**his-1 – Histone H4 in Caenorhabditis elegans**

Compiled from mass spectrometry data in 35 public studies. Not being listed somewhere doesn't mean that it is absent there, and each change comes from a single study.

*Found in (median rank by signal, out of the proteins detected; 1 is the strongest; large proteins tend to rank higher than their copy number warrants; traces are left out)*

• L4 larva | no. 44 of 3800 (2 studies, 41 to 47)
• gonad | no. 48 of 2500 (1 study)
• whole body | no. 80 of 5100 (9 studies, middle half 60 to 190)
• whole organism | no. 87 of 3800 (7 studies, 6 to 460)
• adult worm | no. 66 of 2100 (1 study)
• whole worm | no. 61 of 1400 (1 study)
• gravid adult | no. 120 of 3400 (1 study)
• embryo | no. 100 of 1900 (1 study)
• young adult | no. 200 of 3000 (4 studies, 46 to 340)
• germline | no. 100 of 720 (1 study)
• whole animal | no. 390 of 4700 (4 studies, 120 to 680)
• dauer larva | no. 380 of 3100 (1 study)
• intestine | no. 380 of 2100 (1 study)
• larva | no. 1000 of 3300 (1 study)

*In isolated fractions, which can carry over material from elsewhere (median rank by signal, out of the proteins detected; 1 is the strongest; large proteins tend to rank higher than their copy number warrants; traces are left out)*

• larva, soluble fraction | no. 50 of 790 (1 study)
• whole animal, insoluble fraction | no. 180 of 3900 (1 study)
• L4 larva, mitochondria | no. 480 of 5900 (1 study)
• whole animal, polysomes | no. 470 of 2900 (1 study)
• whole-animal lysate, insoluble fraction | no. 770 of 2700 (1 study)

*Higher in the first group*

• single whole adult Caenorhabditis elegans worms | adult day 10 vs adult day 5 | 1.6x (n=10)
• insoluble protein aggregates from Caenorhabditis elegans | day 6 vs day 0, wild type | 4.3x (n=3)
• whole Caenorhabditis elegans worms | ufd-3 mutant vs wild type | 1.7x (n=3)
• whole adult Caenorhabditis elegans worms fed E. coli HT115 | adult day 12 vs adult day 2, both control RNAi | 1.9x (n=5)

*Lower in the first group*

• single whole adult Caenorhabditis elegans worms | adult day 5 vs adult day 1 | 2x (n=11)
• whole adult C. elegans worms | day 5 vs day 1 of adulthood, wild type | 1.6x (n=4)

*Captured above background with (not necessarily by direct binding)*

• anti-FLAG immunoprecipitates from benzonase-treated extracts of Caenorhabditis elegans embryos | TEBP-1::3xFLAG IP vs untagged N2 IP | 2x (n=4, technical repeats)
• biotinylated DNA pull-downs from nuclear-enriched extracts of gravid adult Caenorhabditis elegans | telomeric DNA (TTAGGC)n pull-down vs control DNA (AGGTCA)n pull-down | 2.4x (n=8, technical repeats)

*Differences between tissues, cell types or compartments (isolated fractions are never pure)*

• Caenorhabditis elegans | gonad vs intestine, single-worm tissue | 6.9x higher (n=6)
• Caenorhabditis elegans | gonad vs intestine, tissue pooled from five worms | 3.2x higher (n=4)
• Caenorhabditis elegans | gonad vs intestine | 4.2x higher (n=3)